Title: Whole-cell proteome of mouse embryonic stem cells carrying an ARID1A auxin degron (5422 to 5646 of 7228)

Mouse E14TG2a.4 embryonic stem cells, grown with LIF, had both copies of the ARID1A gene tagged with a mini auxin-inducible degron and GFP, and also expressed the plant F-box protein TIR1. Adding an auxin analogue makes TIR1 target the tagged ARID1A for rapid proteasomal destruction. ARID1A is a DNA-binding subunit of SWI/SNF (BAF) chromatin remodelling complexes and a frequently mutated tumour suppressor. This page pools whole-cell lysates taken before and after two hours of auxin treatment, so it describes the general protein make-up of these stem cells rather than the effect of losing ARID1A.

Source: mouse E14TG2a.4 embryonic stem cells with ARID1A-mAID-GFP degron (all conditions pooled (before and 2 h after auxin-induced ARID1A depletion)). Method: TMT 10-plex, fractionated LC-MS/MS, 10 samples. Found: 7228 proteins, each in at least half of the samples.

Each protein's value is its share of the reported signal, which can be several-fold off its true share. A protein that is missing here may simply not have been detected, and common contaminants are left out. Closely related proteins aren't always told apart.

5422. Mboat7, Membrane-bound acylglycerophosphatidylinositol O-acyltransferase MBOAT7 — 8.8 ppm
5423. Usp3, Ubiquitin carboxyl-terminal hydrolase 3 — 8.8 ppm
5424. Gnpda2, Glucosamine-6-phosphate deaminase 2 — 8.8 ppm
5425. Ncoa1, Nuclear receptor coactivator 1 — 8.7 ppm
5426. Aldoc, Fructose-bisphosphate aldolase C — 8.7 ppm
5427. Thtpa, Thiamine-triphosphatase — 8.7 ppm
5428. Ralgps2, Ras-specific guanine nucleotide-releasing factor RalGPS2 — 8.7 ppm
5429. Fbxo42, F-box only protein 42 — 8.7 ppm
5430. Mbip, MAP3K12-binding inhibitory protein 1 — 8.7 ppm
5431. Sqle, Squalene monooxygenase — 8.7 ppm
5432. Stx4, Syntaxin-4 — 8.7 ppm
5433. Znf687, Zinc finger protein 687 — 8.7 ppm
5434. Gpatch2, G patch domain-containing protein 2 — 8.7 ppm
5435. Dhrs13, Dehydrogenase/reductase SDR family member 13 — 8.7 ppm
5436. Stk11, Serine/threonine-protein kinase STK11 — 8.7 ppm
5437. Thnsl1, Threonine synthase-like 1 — 8.6 ppm
5438. Stat5b/Stat5a, Signal transducer and activator of transcription 5B — 8.6 ppm
5439. Cdk5rap1, Mitochondrial tRNA methylthiotransferase CDK5RAP1 — 8.6 ppm
5440. Ift80, Intraflagellar transport protein 80 homolog — 8.6 ppm
5441. Mdk, Midkine — 8.6 ppm
5442. Phkb, Phosphorylase b kinase regulatory subunit beta — 8.6 ppm
5443. Mapda, N6-Methyl-AMP deaminase — 8.6 ppm
5444. Rdh14, Retinol dehydrogenase 14 — 8.6 ppm
5445. Aup1, Lipid droplet-regulating VLDL assembly factor AUP1 — 8.6 ppm
5446. Mettl26, Methyltransferase-like 26 — 8.6 ppm
5447. Gk5, Glycerol kinase 5 — 8.6 ppm
5448. Mfsd1, Lysosomal dipeptide transporter MFSD1 — 8.6 ppm
5449. Igsf3, Immunoglobulin superfamily member 3 — 8.6 ppm
5450. Plekha2, Pleckstrin homology domain-containing family A member 2 — 8.6 ppm
5451. Nxph2, Neurexophilin-2 — 8.6 ppm
5452. Tnip1, TNFAIP3-interacting protein 1 — 8.6 ppm
5453. Nudt1, Oxidized purine nucleoside triphosphate hydrolase — 8.5 ppm
5454. Rhox13, Homeobox protein Rhox13 — 8.5 ppm
5455. Aamdc, Mth938 domain-containing protein — 8.5 ppm
5456. Supt4h1a/Supt4h1b, Transcription elongation factor SPT4-A — 8.5 ppm
5457. Dock5, Dedicator of cytokinesis protein 5 — 8.5 ppm
5458. Stk16, Serine/threonine-protein kinase 16 — 8.5 ppm
5459. Med19, Mediator of RNA polymerase II transcription subunit 19 — 8.5 ppm
5460. Dnajc25, DnaJ homolog subfamily C member 25 — 8.5 ppm
5461. Sco2, Protein SCO2 homolog, mitochondrial — 8.4 ppm
5462. Cpped1, Serine/threonine-protein phosphatase CPPED1 — 8.4 ppm
5463. Fancl, E3 ubiquitin-protein ligase FANCL — 8.4 ppm
5464. Tmed4, Transmembrane emp24 domain-containing protein 4 — 8.4 ppm
5465. Dipk2a, Divergent protein kinase domain 2A — 8.4 ppm
5466. Trim35, E3 ubiquitin-protein ligase TRIM35 — 8.4 ppm
5467. Rpp25l, Ribonuclease P protein subunit p25-like protein — 8.4 ppm
5468. Znf592, Zinc finger protein 592 — 8.4 ppm
5469. Syvn1, E3 ubiquitin-protein ligase synoviolin — 8.4 ppm
5470. Mxra7, Matrix-remodeling-associated protein 7 — 8.4 ppm
5471. Ing2, Inhibitor of growth protein 2 — 8.4 ppm
5472. Ccm2, Cerebral cavernous malformations protein 2 homolog — 8.4 ppm
5473. Gstcd, Glutathione S-transferase C-terminal domain-containing protein — 8.4 ppm
5474. Bcl2l1, Bcl-2-like protein 1 — 8.4 ppm
5475. Atf7ip2, Activating transcription factor 7-interacting protein 2 — 8.3 ppm
5476. Xrcc3, DNA repair protein XRCC3 — 8.3 ppm
5477. Cbx7, Chromobox protein homolog 7 — 8.3 ppm
5478. Rps6kb2, Ribosomal protein S6 kinase beta-2 — 8.3 ppm
5479. Gripap1, GRIP1-associated protein 1 — 8.3 ppm
5480. Ocrl, Inositol polyphosphate 5-phosphatase OCRL — 8.3 ppm
5481. Ddb2, DNA damage-binding protein 2 — 8.3 ppm
5482. Polr2f, DNA-directed RNA polymerases I, II, and III subunit RPABC2 — 8.3 ppm
5483. Cep70, Centrosomal protein of 70 kDa — 8.3 ppm
5484. Pdxp, Chronophin — 8.3 ppm
5485. Ino80d, INO80 complex subunit D — 8.3 ppm
5486. Mocs1, Molybdenum cofactor biosynthesis protein 1 — 8.3 ppm
5487. Agpat1, 1-acyl-sn-glycerol-3-phosphate acyltransferase alpha — 8.3 ppm
5488. Ppt2, Lysosomal thioesterase PPT2 — 8.3 ppm
5489. Exo1, Exonuclease 1 — 8.3 ppm
5490. Timmdc1, Complex I assembly factor TIMMDC1, mitochondrial — 8.3 ppm
5491. Cenpa, Histone H3-like centromeric protein A — 8.3 ppm
5492. Abhd12, Lysophosphatidylserine lipase ABHD12 — 8.3 ppm
5493. Slc35e1, Solute carrier family 35 member E1 — 8.3 ppm
5494. Mcrip1, Mapk-regulated corepressor-interacting protein 1 — 8.2 ppm
5495. Smg9, Nonsense-mediated mRNA decay factor SMG9 — 8.2 ppm
5496. Camk2b, Calcium/calmodulin-dependent protein kinase type II subunit beta — 8.2 ppm
5497. Lsr, Lipolysis-stimulated lipoprotein receptor — 8.2 ppm
5498. Slc23a2, Solute carrier family 23 member 2 — 8.2 ppm
5499. Cask, Peripheral plasma membrane protein CASK — 8.2 ppm
5500. Cinp, Cyclin-dependent kinase 2-interacting protein — 8.2 ppm
5501. Rps6ka4, Ribosomal protein S6 kinase alpha-4 — 8.2 ppm
5502. Slc39a10, Zinc transporter ZIP10 — 8.2 ppm
5503. Bcap29, B-cell receptor-associated protein 29 — 8.2 ppm
5504. Dph7, Diphthine methyltransferase — 8.1 ppm
5505. Pals1, Protein PALS1 — 8.1 ppm
5506. Cramp1, Protein cramped-like — 8.1 ppm
5507. Cmc1, COX assembly mitochondrial protein homolog — 8.1 ppm
5508. Ubtd2, Ubiquitin domain-containing protein 2 — 8.1 ppm
5509. Adck1, AarF domain-containing protein kinase 1 — 8.1 ppm
5510. Txndc15, Thioredoxin domain-containing protein 15 — 8.1 ppm
5511. Brms1l, Breast cancer metastasis-suppressor 1-like protein — 8.1 ppm
5512. Usp54, Ubiquitin carboxyl-terminal hydrolase 54 — 8.1 ppm
5513. Nck2, Cytoplasmic protein NCK2 — 8.1 ppm
5514. Casp2, Caspase-2 — 8.1 ppm
5515. Serpinb1a, Leukocyte elastase inhibitor A — 8.1 ppm
5516. Abtb3, Ankyrin repeat- and BTB/POZ domain-containing protein 3 — 8.1 ppm
5517. Kbtbd8, Kelch repeat and BTB domain-containing protein 8 — 8.1 ppm
5518. Pigu, GPI-anchor transamidase component PIGU — 8 ppm
5519. Xylb, Xylulose kinase — 8 ppm
5520. Mis18a, Protein Mis18-alpha — 8 ppm
5521. Fzr1, Fizzy-related protein homolog — 8 ppm
5522. Slc30a7, Zinc transporter 7 — 8 ppm
5523. Creb1, Cyclic AMP-responsive element-binding protein 1 — 8 ppm
5524. Acss1, Acetyl-coenzyme A synthetase 2-like, mitochondrial — 8 ppm
5525. Pithd1, PITH domain-containing protein 1 — 8 ppm
5526. Taf1a, TATA box-binding protein-associated factor RNA polymerase I subunit A — 8 ppm
5527. Fndc3b, Fibronectin type III domain-containing protein 3B — 8 ppm
5528. Pafah1b2, Platelet-activating factor acetylhydrolase IB subunit alpha2 — 8 ppm
5529. Urah, 5-hydroxyisourate hydrolase — 8 ppm
5530. Sdr39u1, Epimerase family protein SDR39U1 — 8 ppm
5531. Golt1b, Vesicle transport protein GOT1B — 8 ppm
5532. Camkmt, Calmodulin-lysine N-methyltransferase — 8 ppm
5533. Cbfa2t2, Protein CBFA2T2 — 8 ppm
5534. Polr3k, DNA-directed RNA polymerase III subunit RPC10 — 7.9 ppm
5535. Mrpl35, Large ribosomal subunit protein bL35m — 7.9 ppm
5536. Irag2, Inositol 1,4,5-triphosphate receptor associated 2 — 7.9 ppm
5537. Bnc2, Zinc finger protein basonuclin-2 — 7.9 ppm
5538. Osbpl2, Oxysterol-binding protein-related protein 2 — 7.9 ppm
5539. Rigi, Antiviral innate immune response receptor RIG-I — 7.9 ppm
5540. Ppp3cb, Serine/threonine-protein phosphatase 2B catalytic subunit beta isoform — 7.9 ppm
5541. Hycc1, Hyccin — 7.9 ppm
5542. Mtus1, Microtubule-associated tumor suppressor 1 homolog — 7.9 ppm
5543. Wdsub1, WD repeat, SAM and U-box domain-containing protein 1 — 7.9 ppm
5544. Actr6, Actin-related protein 6 — 7.9 ppm
5545. Fam185a, Protein FAM185A — 7.9 ppm
5546. Ppfia3, Liprin-alpha-3 — 7.9 ppm
5547. H2-K1, H-2 class I histocompatibility antigen, K-B alpha chain — 7.9 ppm
5548. Fuca1, Tissue alpha-L-fucosidase — 7.8 ppm
5549. Nudt3, Diphosphoinositol polyphosphate phosphohydrolase 1 — 7.8 ppm
5550. Wdr59, GATOR2 complex protein WDR59 — 7.8 ppm
5551. Net1, Neuroepithelial cell-transforming gene 1 protein — 7.8 ppm
5552. Acot2, Acyl-coenzyme A thioesterase 2, mitochondrial — 7.8 ppm
5553. Mad2l1bp, MAD2L1-binding protein — 7.8 ppm
5554. Strada, STE20-related kinase adapter protein alpha — 7.8 ppm
5555. Daam1, Disheveled-associated activator of morphogenesis 1 — 7.8 ppm
5556. Kcmf1, E3 ubiquitin-protein ligase KCMF1 — 7.8 ppm
5557. Ypel5, Protein yippee-like 5 — 7.8 ppm
5558. Gli3, Transcriptional activator GLI3 — 7.8 ppm
5559. Zdhhc5, Palmitoyltransferase ZDHHC5 — 7.8 ppm
5560. Hbp1, HMG box-containing protein 1 — 7.8 ppm
5561. Proser1, Proline and serine-rich protein 1 — 7.8 ppm
5562. Zyg11a, Protein zyg-11 homolog A — 7.7 ppm
5563. Slc39a14, Metal cation symporter ZIP14 — 7.7 ppm
5564. Keap1, Kelch-like ECH-associated protein 1 — 7.7 ppm
5565. Terf2, Telomeric repeat-binding factor 2 — 7.7 ppm
5566. Dennd2c, DENN domain-containing protein 2C — 7.7 ppm
5567. Sapcd2, Suppressor APC domain-containing protein 2 — 7.7 ppm
5568. Ccdc14, Coiled-coil domain-containing protein 14 — 7.7 ppm
5569. Dmac2, Distal membrane-arm assembly complex protein 2 — 7.7 ppm
5570. Cenpp, Centromere protein P — 7.7 ppm
5571. Grn, Progranulin — 7.7 ppm
5572. Trerf1, Transcriptional-regulating factor 1 — 7.7 ppm
5573. Rab31, Ras-related protein Rab-31 — 7.7 ppm
5574. Etv5, ETS translocation variant 5 — 7.7 ppm
5575. Gan, Gigaxonin — 7.7 ppm
5576. Arhgap23, Rho GTPase-activating protein 23 — 7.7 ppm
5577. Tgoln1/Tgoln2, Trans-Golgi network integral membrane protein 1 — 7.6 ppm
5578. Cdca7l, Cell division cycle-associated 7-like protein — 7.6 ppm
5579. Matn3, Matrilin-3 — 7.6 ppm
5580. Ift88, Intraflagellar transport protein 88 homolog — 7.6 ppm
5581. Atp2a3, Sarcoplasmic/endoplasmic reticulum calcium ATPase 3 — 7.6 ppm
5582. Septin10, Septin-10 — 7.6 ppm
5583. Stx7, Syntaxin-7 — 7.6 ppm
5584. Arhgap8, Rho GTPase-activating protein 8 — 7.6 ppm
5585. Tut7, Terminal uridylyltransferase 7 — 7.6 ppm
5586. H3-3a/H3-5, Histone H3.3 — 7.6 ppm
5587. Limd2, LIM domain-containing protein 2 — 7.6 ppm
5588. Arhgap28, Rho GTPase-activating protein 28 — 7.6 ppm
5589. Pop5, Ribonuclease P/MRP protein subunit POP5 — 7.6 ppm
5590. Rnf141, RING finger protein 141 — 7.6 ppm
5591. Camlg, Guided entry of tail-anchored proteins factor CAMLG — 7.6 ppm
5592. Dync2i2, Cytoplasmic dynein 2 intermediate chain 2 — 7.6 ppm
5593. Lipt1, Lipoyl amidotransferase LIPT1, mitochondrial — 7.6 ppm
5594. Tmem41a, Transmembrane protein 41A — 7.6 ppm
5595. Polk, DNA polymerase kappa — 7.6 ppm
5596. Cfap298, Cilia- and flagella-associated protein 298 — 7.5 ppm
5597. Hps5, BLOC-2 complex member HPS5 — 7.5 ppm
5598. Rfwd3, E3 ubiquitin-protein ligase RFWD3 — 7.5 ppm
5599. Zfp646, Zinc finger protein 646 — 7.5 ppm
5600. Fbxo38, F-box only protein 38 — 7.5 ppm
5601. Specc1, Cytospin-B — 7.5 ppm
5602. Snx15, Sorting nexin-15 — 7.5 ppm
5603. Rbms1/Rbms3, RNA-binding motif, single-stranded-interacting protein 1 — 7.5 ppm
5604. Taok3, Serine/threonine-protein kinase TAO3 — 7.5 ppm
5605. Ppfibp2, Liprin-beta-2 — 7.5 ppm
5606. Ephb2, Ephrin type-B receptor 2 — 7.5 ppm
5607. Usp42, Ubiquitin carboxyl-terminal hydrolase 42 — 7.5 ppm
5608. Lipt2, Octanoyl-[acyl-carrier-protein]:protein N-octanoyltransferase LIPT2, mitochondrial — 7.5 ppm
5609. Phc2, Polyhomeotic-like protein 2 — 7.5 ppm
5610. Jmy, Junction-mediating and -regulatory protein — 7.5 ppm
5611. Cep290, Centrosomal protein of 290 kDa — 7.4 ppm
5612. Sbno2, Protein strawberry notch homolog 2 — 7.4 ppm
5613. Eef2k, Eukaryotic elongation factor 2 kinase — 7.4 ppm
5614. Vcpkmt, Protein N-lysine methyltransferase METTL21D — 7.4 ppm
5615. Ifitm2, Interferon-induced transmembrane protein 2 — 7.4 ppm
5616. Tmem19, Transmembrane protein 19 — 7.4 ppm
5617. Ikbkg, NF-kappa-B essential modulator — 7.4 ppm
5618. Zfyve16, Zinc finger FYVE domain-containing protein 16 — 7.4 ppm
5619. Gtf3a, Transcription factor IIIA — 7.3 ppm
5620. Slc44a1, Choline transporter-like protein 1 — 7.3 ppm
5621. Kbtbd11, Kelch repeat and BTB domain-containing protein 11 — 7.3 ppm
5622. Cenpq, Centromere protein Q — 7.3 ppm
5623. Apbb1, Amyloid beta precursor protein binding family B member 1 — 7.3 ppm
5624. Dnmbp, Dynamin-binding protein — 7.3 ppm
5625. Med13l, Mediator of RNA polymerase II transcription subunit 13-like — 7.3 ppm
5626. Tmem106b, Transmembrane protein 106B — 7.3 ppm
5627. Bcor, BCL-6 corepressor — 7.2 ppm
5628. Lsm11, U7 snRNA-associated Sm-like protein LSm11 — 7.2 ppm
5629. Mttp, Microsomal triglyceride transfer protein large subunit — 7.2 ppm
5630. Znf710, Zinc finger protein 710 — 7.2 ppm
5631. Micu2, Calcium uptake protein 2, mitochondrial — 7.2 ppm
5632. Nfya, Nuclear transcription factor Y subunit alpha — 7.2 ppm
5633. Tvp23b, Golgi apparatus membrane protein TVP23 homolog B — 7.2 ppm
5634. Wasf1, Actin-binding protein WASF1 — 7.2 ppm
5635. Gramd4, GRAM domain-containing protein 4 — 7.2 ppm
5636. Nudt17, m7GpppN-mRNA hydrolase NUDT17 — 7.2 ppm
5637. Ggact, Gamma-glutamylaminecyclotransferase — 7.2 ppm
5638. Stk11ip, Serine/threonine-protein kinase 11-interacting protein — 7.2 ppm
5639. Vill, Villin-like protein — 7.2 ppm
5640. Arhgef10l, Rho guanine nucleotide exchange factor 10-like protein — 7.2 ppm
5641. Dtna, Dystrobrevin alpha — 7.2 ppm
5642. Lxn, Latexin — 7.2 ppm
5643. Rgs19, Regulator of G-protein signaling 19 — 7.2 ppm
5644. Ss18, Protein SSXT — 7.2 ppm
5645. Mpdu1, Mannose-P-dolichol utilization defect 1 protein — 7.2 ppm
5646. Sestd1, SEC14 domain and spectrin repeat-containing protein 1 — 7.2 ppm